CG12096, 26S proteasome non-ATPase regulatory subunit 5 in Drosophila melanogaster

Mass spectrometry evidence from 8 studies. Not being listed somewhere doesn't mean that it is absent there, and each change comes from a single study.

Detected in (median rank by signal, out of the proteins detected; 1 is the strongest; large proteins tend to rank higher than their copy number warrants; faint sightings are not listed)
* preblastoderm embryo extract: rank 820 of 2500 (1 study)
* testis: rank 2000 of 5700 (1 study)
* S2R+ cells: rank 1800 of 4200 (1 study)
* larva: rank 2500 of 5100 (2 studies, 1700 to 3200)
* prepupa: rank 3100 of 6900 (1 study)
* head: rank 3800 of 5800 (2 studies, 3700 to 4000)

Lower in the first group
* P. entomophila infection (16 h) vs uninfected — dissected guts of adult female Drosophila melanogaster — 1.8× (n=5)